**Chlamydomonas reinhardtii //unknown protein// (CHLRE_02g088700v5)**

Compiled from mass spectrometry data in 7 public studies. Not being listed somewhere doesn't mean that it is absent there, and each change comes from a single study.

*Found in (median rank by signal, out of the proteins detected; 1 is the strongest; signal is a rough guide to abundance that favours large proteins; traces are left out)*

cultured cells — #1900 of 3500 (7 studies, 1600 to 3500)

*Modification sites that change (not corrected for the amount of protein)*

S197 phosphorylation (CHLRE_02g088700v5): high light for 24 h vs normal light, in Chlamydomonas reinhardtii cells grown photoautotrophically in TP medium (strains CC-124, CC-125 and CC-4375 IFT46::YFP): 2.8× lower (n=12)
S78 phosphorylation (CHLRE_02g088700v5): high light for 24 h vs normal light, in Chlamydomonas reinhardtii cells grown photoautotrophically in TP medium (strains CC-124, CC-125 and CC-4375 IFT46::YFP): 2× lower (n=12)